**Agpat2 (1-acyl-sn-glycerol-3-phosphate acyltransferase) in Drosophila melanogaster**

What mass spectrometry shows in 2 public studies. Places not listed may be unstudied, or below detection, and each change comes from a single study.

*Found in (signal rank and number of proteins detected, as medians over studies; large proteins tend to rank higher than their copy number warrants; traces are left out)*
- larva | no. 2400 of 5100 (2 studies, 1800 to 3000)
- prepupa | no. 3900 of 6900 (1 study)

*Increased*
- POLγ exonuclease-deficient mtDNA mutator vs tamas wild-type control — fat body of third instar Drosophila melanogaster larvae — 3.2× (n=4)
- POLγ exonuclease-deficient mtDNA mutator vs tamas wild-type control — whole third instar Drosophila melanogaster larvae — 1.8× (n=4)
- Lsp2 knockdown vs control — Drosophila melanogaster prepupae — 1.8× (n=6)